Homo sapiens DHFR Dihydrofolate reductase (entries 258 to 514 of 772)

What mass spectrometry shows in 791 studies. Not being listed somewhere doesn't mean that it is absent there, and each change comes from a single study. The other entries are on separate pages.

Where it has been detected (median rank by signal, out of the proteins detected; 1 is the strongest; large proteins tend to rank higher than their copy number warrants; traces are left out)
  bone marrow stromal stem cells; #1800 of 3700 (1 study)
  GSC456 glioblastoma stem cells; #2500 of 7000 (1 study)
  Calu-3 cells (Homo sapiens with Severe acute respiratory syndrome coronavirus 2); #2600 of 7400 (3 studies, 1800 to 2600)
  OVCAR-8 cells; #2400 of 6600 (1 study)
  iPS cells; #2500 of 7100 (2 studies, 2500 to 2600)
  ML-2 cells; #2300 of 5800 (1 study)
  skull; #2100 of 5100 (1 study)
  dermal lymphatic endothelial cells; #2000 of 4600 (1 study)
  NCI-H929 cells; #2800 of 8500 (1 study)
  T2 cells; #2100 of 4700 (1 study)
  SK-BR-3 cells; #2300 of 5600 (3 studies, 1800 to 2300)
  TIG-3 cells; #2500 of 6700 (1 study)
  UM-UC-3 cells; #2000 of 4100 (2 studies, 1900 to 2000)
  NCI-H292 cells; #2400 of 6000 (1 study)
  SUIT-2 cells; #1500 of 2500 (1 study)
  pericytes (Homo sapiens with Human immunodeficiency virus 1 with Severe acute respiratory syndrome coronavirus 2); #2500 of 6500 (1 study)
  induced regulatory T cells; #1800 of 3500 (1 study)
  SQ20B cells; #1800 of 3200 (1 study)
  SK-MEL-28 cells; #2600 of 7000 (2 studies, 2200 to 3000)
  SCaBER cells; #2300 of 5400 (1 study)
  pericytes (Homo sapiens with Severe acute respiratory syndrome coronavirus 2); #2500 of 6500 (1 study)
  CD4+ T cells; #2700 of 7700 (2 studies, 1400 to 4100)
  SaOS-2 cells; #2300 of 5400 (2 studies, 2000 to 2600)
  liver spheroids; #2400 of 5900 (1 study)
  1321N1 cells; #3300 of 11000 (1 study)
  SW1990 cells; #2600 of 7000 (1 study)
  SK-N-SH cells (Homo sapiens with Severe acute respiratory syndrome coronavirus 2); #2200 of 4600 (1 study)
  Huh7 cells (Homo sapiens with SARS coronavirus); #2600 of 6500 (1 study)
  BT-549 cells; #2700 of 7000 (3 studies, 2400 to 3500)
  placenta barrier model; #2700 of 7200 (1 study)
  HGEK-16 gingival keratinocytes (Homo sapiens with Aggregatibacter aphrophilus with Aggregatibacter actinomycetemcomitans); #1800 of 3300 (1 study)
  EBC-1 cells; #2700 of 7100 (1 study)
  JSQ-3 cells; #1800 of 3300 (1 study)
  A1847 cells; #2100 of 4400 (1 study)
  NB4 cells; #2300 of 4900 (2 studies, 2000 to 2600)
  OCI-AML5 cells; #2500 of 5900 (1 study)
  NCI-H1568 cells; #2800 of 7200 (1 study)
  iPSC-derived myoblasts; #2500 of 5700 (1 study)
  Calu-3 cells; #2800 of 7400 (2 studies, 2500 to 3200)
  HGEK-16 gingival keratinocytes; #1800 of 3100 (1 study)
  KM12L4a cells; #2500 of 5600 (1 study)
  H4 neuroglioma cells; #1900 of 3500 (1 study)
  cultured cancer cells; #3000 of 8300 (1 study)
  Merkel cell carcinoma xenograft tumor (Homo sapiens with Mus musculus); #3400 of 11000 (1 study)
  brain endothelial cells; #3100 of 8500 (1 study)
  SUM159PT cells; #2500 of 5600 (3 studies, 2300 to 2600)
  prostate tumor orthograft (Homo sapiens with Mus musculus); #1800 of 3000 (1 study)
  colorectal cancer organoids; #2600 of 6300 (2 studies, 1800 to 3500)
  1BR3-hTERT cells; #2900 of 7400 (1 study)
  iPSC-derived cardiac cells; #2800 of 6800 (1 study)
  WM239A cells; #2800 of 7200 (1 study)
  iPSC-derived cardiomyocyte differentiation culture; #2200 of 4400 (1 study)
  SEM cells; #3000 of 8100 (1 study)
  RCC4 cells; #2700 of 6300 (1 study)
  C-28/I2 cells; #2100 of 3800 (1 study)
  CD4+ CAR-T cells; #2400 of 5100 (1 study)
  MOLM-13 cells; #2600 of 5800 (3 studies, 2100 to 3500)
  HEL92.1.7 cells; #2600 of 5800 (1 study)
  cardiac organoids; #2100 of 3900 (1 study)
  Hs 578T cells; #2600 of 5600 (2 studies, 1400 to 3700)
  ERα-CALUX cells; #2400 of 4700 (1 study)
  brain microvascular endothelial cells; #2500 of 5100 (4 studies, 1800 to 2500)
  ChiPS4 cells; #2100 of 3900 (1 study)
  iPSC-derived microglia; #2800 of 6500 (1 study)
  ME-1 cells; #2600 of 5800 (1 study)
  pancreatic duct-like organoids; #2500 of 5000 (2 studies, 1800 to 3100)
  NT2-D1 cells; #2400 of 4800 (1 study)
  choroid plexus organoids; #2800 of 6300 (1 study)
  PC-3 cells; #2800 of 6600 (6 studies, 1500 to 4300)
  H1944 cells; #1800 of 2700 (1 study)
  KURAMOCHI cells; #2500 of 5100 (1 study)
  SCC61 cells; #2000 of 3300 (1 study)
  HPNE cells; #2500 of 4900 (1 study)
  LS1034 cells; #3200 of 7900 (1 study)
  liver; #2600 of 5500 (6 studies, 2100 to 3200)
  leukemic stem/progenitor cells; #3200 of 7800 (1 study)
  WaGa cells (Homo sapiens with Merkel cell polyomavirus); #2300 of 4200 (1 study)
  OCI-AML2 cells; #2600 of 5200 (2 studies, 2400 to 2800)
  induced neurons; #2700 of 5900 (3 studies, 2200 to 4600)
  NCI-H2030 cells; #2900 of 6500 (2 studies, 2400 to 3300)
  low-density neutrophils; #2100 of 3200 (1 study)
  MFM223 and MDA-MB-231 cells; #3000 of 6900 (1 study)
  intracellular in epithelial cells (Pseudomonas aeruginosa with Homo sapiens); #2400 of 4200 (1 study)
  iPSC-derived midbrain progenitor cells; #3000 of 6700 (1 study)
  EOL-1 cells; #2800 of 5900 (1 study)
  MRC-5 cells; #2500 of 4700 (2 studies, 1200 to 3800)
  KBM-7 cells; #3100 of 7500 (1 study)
  HPAF-II cells; #2500 of 4900 (1 study)
  Mono-Mac-6 cells; #2800 of 6000 (1 study)
  HBEC3-KT cells; #2500 of 4600 (1 study)
  A549-ACE2 cells (Homo sapiens with Severe acute respiratory syndrome-related coronavirus); #2800 of 5700 (1 study)
  hepatocytes; #2400 of 4500 (1 study)
  BT-20 cells; #2900 of 6000 (2 studies, 1500 to 4300)
  OE33 cells; #2700 of 5500 (1 study)
  naive pluripotent stem cells; #2400 of 4300 (1 study)
  cerebral organoids; #3000 of 6500 (6 studies, 560 to 5100)
  keratinocytes; #2500 of 4600 (2 studies, 2200 to 2800)
  MEL202 R625G-DEG cells; #3300 of 7900 (1 study)
  KGN cells; #2500 of 4200 (2 studies, 1900 to 3100)
  AML cells; #3000 of 6200 (2 studies, 2000 to 3900)
  mesangial cells; #3100 of 6800 (1 study)
  iPSC-derived astrocytes; #3200 of 6900 (2 studies, 1900 to 4500)
  pericytes; #3100 of 6500 (1 study)
  143B cells; #2600 of 4500 (1 study)
  HGEK-16 gingival keratinocytes (Homo sapiens with Aggregatibacter aphrophilus); #2200 of 3300 (1 study)
  VCaP cells; #3100 of 6300 (2 studies, 2500 to 3600)
  glioblastoma stem cells; #2300 of 3400 (1 study)
  OV81.2 cells; #3400 of 7200 (1 study)
  PL-21 cells; #3000 of 5700 (1 study)
  OVCAR-3 cells; #3700 of 8700 (2 studies, 2300 to 5100)
  cervical squamous cell carcinoma cells; #3200 of 6300 (1 study)
  fibroblasts; #3100 of 6000 (4 studies, 2400 to 5200)
  aortic endothelial cells; #3700 of 8600 (1 study)
  HGEK-16 gingival keratinocytes (Homo sapiens with Aggregatibacter actinomycetemcomitans); #2300 of 3300 (1 study)
  Burkitt lymphoma tumor; #2800 of 4900 (1 study)
  primary hepatocytes; #3000 of 5400 (2 studies, 2600 to 3300)
  fibroblasts (Homo sapiens with Murine respirovirus); #3500 of 7300 (1 study)
  HFF-1 cells; #3300 of 6500 (2 studies, 1500 to 5000)
  ovarian clear cell carcinoma cells; #3200 of 6100 (1 study)
  soleus muscle; #3100 of 5800 (1 study)
  tumor pericytes; #3100 of 5600 (1 study)
  HUVEC; #3800 of 8500 (3 studies, 3000 to 4000)
  NCI-H23 cells; #3000 of 5400 (2 studies, 1200 to 4800)
  JHOC-5 cells; #3400 of 6900 (2 studies, 1600 to 5200)
  neurons; #3100 of 5800 (1 study)
  umbilical vein endothelial cells; #2800 of 4700 (2 studies, 1700 to 3900)
  PeTa cells; #2500 of 3700 (1 study)
  dermal fibroblasts; #3300 of 6400 (3 studies, 1300 to 5000)
  HepAD38 cells; #2700 of 4400 (1 study)
  urothelial tumor cells; #2500 of 3700 (1 study)
  urothelial tumoroids; #2600 of 3800 (1 study)
  melanoma; #3600 of 7400 (2 studies, 2200 to 5000)
  CuFi-5 cells; #2600 of 3700 (1 study)
  liver metastasis; #3500 of 7000 (1 study)
  skin fibroblasts; #2800 of 4500 (3 studies, 2100 to 5700)
  MEG-01 cells; #3600 of 7300 (2 studies, 2400 to 4800)
  ARPE-19 cells; #3400 of 6600 (2 studies, 2800 to 4100)
  colorectal adenoma; #3400 of 6300 (2 studies, 3300 to 3500)
  cultured breast cell line; #3600 of 6900 (1 study)
  kidney endothelial cells; #4000 of 8500 (1 study)
  H4 cells; #3100 of 5100 (1 study)
  low-grade serous ovarian carcinoma cell lines; #3300 of 5500 (1 study)
  iPSC-derived cardiomyocytes; #3500 of 6300 (2 studies, 3100 to 4000)
  microglia; #3800 of 7200 (1 study)
  brain organoids (Homo sapiens with Oropouche virus); #3200 of 5200 (1 study)
  colon goblet cells; #3700 of 6800 (1 study)
  hESC-derived organoids; #3800 of 7200 (1 study)
  mesenchymal stem cells; #3900 of 7500 (1 study)
  MM6 cells; #3500 of 5900 (1 study)
  TT cells; #4100 of 8100 (1 study)
  breast; #3500 of 5900 (1 study)
  LPS141 cells; #3800 of 6600 (1 study)
  MCF10A cells; #4000 of 7300 (4 studies, 1900 to 4200)
  lung endothelial cells; #4300 of 8500 (1 study)
  IMR-90 cells; #4100 of 7500 (1 study)
  THP-1 macrophages; #3400 of 4900 (3 studies, 2200 to 4400)
  monocyte-derived macrophages; #3700 of 5900 (3 studies, 3000 to 4600)
  endothelial colony forming cells; #4400 of 8300 (1 study)
  SU.86.86 cells; #4300 of 7900 (1 study)
  iPSC-derived neuronal cells; #4300 of 7600 (1 study)
  PEO1 cells; #3900 of 6300 (1 study)
  tumor; #4000 of 6200 (1 study)
  iPSC-derived neural cells; #4600 of 8300 (1 study)
  jejunal enteroids; #4200 of 6700 (1 study)
  medulloblastoma; #4500 of 7700 (2 studies, 3500 to 5500)
  CD34+ hematopoietic stem/progenitor cells; #4300 of 7000 (1 study)
  DKFZ-BT66 cells; #3900 of 5700 (1 study)
  HFFF-TERT fibroblasts (Homo sapiens with human cytomegalovirus); #4400 of 7300 (1 study)
  DKFZ-BT40 cells; #3900 of 5600 (1 study)
  MRC-5 cells (Homo sapiens with Simian adenovirus Y25 with Severe acute respiratory syndrome coronavirus 2); #4000 of 5900 (1 study)
  breast tumor; #4300 of 6700 (1 study)
  COR-L24 cells; #4900 of 8500 (1 study)
  colorectal tumor; #5400 of 10000 (1 study)
  THP-1 macrophages (Homo sapiens with Vaccinia virus); #4600 of 7200 (1 study)
  patient-derived tumoroids; #4500 of 6600 (1 study)
  ovarian tumor; #5200 of 8900 (1 study)
  KYSE-270 cells; #5100 of 8300 (1 study)
  mammary xenograft tumor (Homo sapiens with Mus musculus); #5100 of 8100 (1 study)
  liver sinusoidal endothelial cells; #4700 of 6800 (1 study)
  OV231 cells; #4900 of 7200 (1 study)
  liver endothelial cells; #5300 of 8400 (1 study)
  kidney tubular epithelial cells; #5600 of 9200 (1 study)
  retinal pigment epithelium; #4900 of 7100 (1 study)
  lentoid bodies; #5500 of 8700 (1 study)
  cardiac endothelial cells; #5500 of 8400 (1 study)
  medulloblastoma tumor; #5600 of 8300 (1 study)
  head and neck squamous cell carcinoma tumor; #6100 of 9200 (1 study)
  lung; #6500 of 9800 (2 studies, 5500 to 7500)

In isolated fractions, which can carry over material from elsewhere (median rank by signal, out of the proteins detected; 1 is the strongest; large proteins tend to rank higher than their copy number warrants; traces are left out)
  LAPC-4 cells, extracellular vesicles; #360 of 5600 (1 study)
  HEK293F cells, cytosol; #280 of 2900 (1 study)
  HEK293F cells, cytoplasm; #580 of 5700 (1 study)
  BEAS-2B cells, cytoplasm; #600 of 3800 (1 study)
  fibroblasts, cytosol; #770 of 6100 (1 study)
  SH-SY5Y cells, extracellular neuromelanin-like granules; #440 of 1900 (1 study)
  fibroblasts, cytosol (Homo sapiens with Murine respirovirus); #800 of 5900 (1 study)
  THP-1 cells, culture medium; #530 of 2000 (1 study)
  HEK293 cells, cytosol; #780 of 3500 (1 study)
  naive pluripotent stem cells, chromatin; #990 of 5600 (1 study)
  HEK293T cells, extracellular vesicles; #900 of 4200 (1 study)
  HCT116 cells, cytoplasm; #800 of 2700 (1 study)
  Huh7 cells, cytoplasm; #1200 of 5700 (1 study)
  KE-37 cells, centrosomes; #890 of 3000 (1 study)
  HEK293 cells, soluble fraction; #1100 of 4200 (1 study)
  LNCaP cells, extracellular vesicles; #1100 of 3800 (1 study)
  HEK293T cells, microsomes; #1400 of 5600 (1 study)
  K562 cells, NP-40-soluble fraction; #1300 of 5400 (1 study)
  BLaER1 cells, chromatin; #1300 of 4800 (1 study)

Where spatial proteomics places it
  cytosol; U2OS cells, NCI-H1975 cells, Flp-In 293 cells, CFBE41o- cells

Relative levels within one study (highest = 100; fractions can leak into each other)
  haematopoietic and lymphoid cancer cell lines 100, large intestine cancer cell lines 50, soft tissue cancer cell lines 49, prostate cancer cell lines 47, down to pleura cancer cell lines 17
  CAL-51 cells 100, MCF7 cells 93, T47D cells 73, HCC38 cells 65, down to HCC1419 cells 39
  BEL-1 cells cell surface 100, KOPN-8 cells cell surface 58, BV-173 cells cell surface 49, TOM-1 cells cell surface 17, down to EBV B lymphoblastoid cells cell surface 10
  KG-1 cells 100, SKM-1 cells 47, KG-1a cells 46, PLB-985 cells 42, down to SET-2 cells 4
  SH-4 cells 100, SK-MEL-1 cells 58, SK-MEL-3 cells 28, G-361 cells 26, down to A375 cells 3
  TT cells 100, SU.86.86 cells 85, COR-L24 cells 67, KYSE-270 cells 45
  induced pluripotent stem cells 100, HUVEC 44, iPSC-derived endothelial cells 15
  RPE1 cells 100, HEK293T cells 29, HCT116 cells 26, U2OS cells 26
  HLE cells 100, HuH-1 cells 64, HLF cells 54, PH5CH hepatocytes 42, down to PLC/PRF/5 cells 17
  AsPC-1 cells 100, Panc 10.05 cells 83, HPAC cells 76, MIA PaCa-2 cells 66, down to PANC-1 cells 21
  HEK293 cells 100, K562 cells 95, MCF7 cells 85, A549 cells 64, down to HepG2 cells 3
  HLE cells 100, HuH-1 cells 65, PH5CH-LTm cells 60, PH5CM-LTb1 cells 60, down to PLC/PRF/5 cells 17
  OVSAHO cells 100, SK-OV-3 cells 98, IGROV1 cells 92, ES-2 cells 64, down to KURAMOCHI cells 26
  fractions of neural stem cells: cytosol 100, whole 82, nucleus 18
  K562 cells 100, NOMO-1 cells 62, MOLM-16 cells 40

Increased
  22Rv1 prostate cancer cells vs benign RWPE-1 cells, both in MEM — human 22Rv1 prostate cancer cells vs human RWPE-1 benign prostate epithelial cells — 2.3-fold (n=3)
  BRAF-inhibitor-resistant A375R vs parental A375, both DMSO-treated — BRAF-inhibitor-resistant human A375R melanoma cells selected with PLX4032 vs human A375 melanoma cells — 1.8-fold (n=4)
  SARS-CoV-2 infection vs mock — primary human brain astrocytes cultured from healthy cortical tissue — 2-fold (n=3)
  HIV-1 and SARS-CoV-2 co-infection vs mock — primary human brain astrocytes cultured from healthy cortical tissue — 1.6-fold (n=3)
  EBV infection (2 days) vs uninfected — primary B cells isolated from human peripheral blood and cultured — 2-fold (n=3)
  EBV infection (4 days) vs uninfected — primary B cells isolated from human peripheral blood and cultured — 19-fold (n=3)
  EBV infection (7 days) vs uninfected — primary B cells isolated from human peripheral blood and cultured — 14-fold (n=3)
  EBV infection (14 days) vs uninfected — primary B cells isolated from human peripheral blood and cultured — 9.6-fold (n=3)
  EBV infection (28 days) vs uninfected — primary B cells isolated from human peripheral blood and cultured — 9.2-fold (n=3)
  triple-negative breast tumor vs matched adjacent non-tumor tissue — surgically resected breast tissue from patients with triple-negative breast cancer — quantified only in TNBC tumor (n=9)
  BT-549 triple-negative breast cancer cells vs non-tumorigenic MCF-10A cells — human BT-549 breast cancer cells vs human MCF-10A breast epithelial cells — 6.2-fold (n=9)
  SARS-CoV-2 infection (24 h) vs mock — human Calu-3 cells — 1.7-fold (n=3)
  Torin vs DMSO — cultured human cells (FamC set) — 1.5-fold (n=4)
  heat shock vs control — crude chromatin fraction of human HEK293 cells — 5.8-fold (n=3)
  heat shock followed by recovery vs control — crude chromatin fraction of human HEK293 cells — 4.7-fold (n=3)
  AAV5 triple transfection (72 h) vs mock transfection — human FreeStyle 293-F (HEK293) suspension cells — 1.8-fold (n=3)
  cysteine-free medium vs complete medium (24 h) — human HEK293T cells — 1.6-fold (n=4)
  MG132 vs DMSO in complete medium — human HEK293T cells — 1.7-fold (n=4)
  MG132 vs DMSO in cysteine-free medium — human HEK293T cells — 2.2-fold (n=4)
  day 11 vs day 7 of culture — human hematopoietic stem cells cultured ex vivo — 1.6-fold (n=4)
  HNF4A DNA-binding domain deletion vs wild type, at day 16 — immature hepatocytes (day 16 of differentiation) derived from human embryonic stem cells — 1.9-fold (n=4)
  NCGC-6782 (1 µM, 24 h) vs DMSO — human HT-1080 cells — 1.5-fold (n=4)
  ionizing radiation-induced senescence vs proliferating cells — human hTERT RPE-1 retinal pigment epithelial cells — 1.5-fold (n=4)
  6 h (S phase) vs 0 h after release from palbociclib arrest — human hTERT-RPE-1 cells synchronised with palbociclib — 1.3-fold (n=2)
  10 h (G2) vs 0 h after release from palbociclib arrest — human hTERT-RPE-1 cells synchronised with palbociclib — 1.6-fold (n=2)
  15 h (M/early G1) vs 0 h after release from palbociclib arrest — human hTERT-RPE-1 cells synchronised with palbociclib — 1.8-fold (n=2)
  MERS-CoV infection (24 h) vs mock — human Huh7 hepatoma cells — 1.4-fold (n=3)
  day 1 vs day 0 of neuronal differentiation — H9 human embryonic stem cells differentiating into induced neurons by NGN2 induction — 1.3-fold (n=2)
  day 2 vs day 0 of neuronal differentiation — H9 human embryonic stem cells differentiating into induced neurons by NGN2 induction — 1.3-fold (n=2)
  FAM134A/B/C, TEX264 and CCPG1 quintuple knockout vs wild type — day-12 induced neurons derived from human H9 embryonic stem cells — 1.4-fold (n=3)
  ATG12 knockout vs wild type — day-12 induced neurons derived from human H9 embryonic stem cells — 1.3-fold (n=3)
  iPSC 201B7 vs parental dermal fibroblasts — human induced pluripotent stem cells 201B7 vs human dermal fibroblasts HDF1388 in culture — 3.1-fold (n=3)
  JC polyomavirus infection (day 14) vs mock infection — small extracellular vesicles from the supernatant of human iPSC-derived astrocytes — 8.9-fold (n=4)
  JC polyomavirus infection (day 21) vs mock infection — small extracellular vesicles from the supernatant of human iPSC-derived astrocytes — 12-fold (n=4)